# Caenorhabditis elegans CELE_F19B10.10 – RING-type domain-containing protein [O02075]

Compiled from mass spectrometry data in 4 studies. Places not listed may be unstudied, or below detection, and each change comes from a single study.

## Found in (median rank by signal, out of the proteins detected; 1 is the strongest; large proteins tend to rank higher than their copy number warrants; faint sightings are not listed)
- whole animal — rank 2800 of 6000 (1 study)
- young adult — rank 3200 of 5400 (1 study)

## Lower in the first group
- day 6 vs day 0, wild type — insoluble protein aggregates from Caenorhabditis elegans — quantified only in wt D0 (n=3)

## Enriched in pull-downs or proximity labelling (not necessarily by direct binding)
- DAF-16::TurboID pull-down vs control line pull-down, wild-type background — streptavidin pull-downs of biotinylated proteins from whole Caenorhabditis elegans animals — 34× (n=3)